Title: Golgi to Endosome transporter (RHTO_07766) in Rhodotorula toruloides [M7WXU0]

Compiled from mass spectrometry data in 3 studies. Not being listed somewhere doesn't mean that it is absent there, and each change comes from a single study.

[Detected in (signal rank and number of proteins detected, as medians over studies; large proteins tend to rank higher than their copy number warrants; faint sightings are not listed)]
* cultured cells — no. 1500 of 2800 (3 studies, 790 to 1600)

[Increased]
* 120 h stationary phase vs 48 h exponential phase [Rhodotorula toruloides cells grown on xylose in batch bioreactors]: 1.6x (n=3)
* 168 h late stationary phase vs 48 h exponential phase [Rhodotorula toruloides cells grown on xylose in batch bioreactors]: 1.6x (n=3)

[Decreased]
* xylose vs glucose as carbon source, exponential phase [Rhodotorula toruloides CCT 7815 cells grown in batch bioreactors in chemically defined mineral medium]: 5.2x (n=2)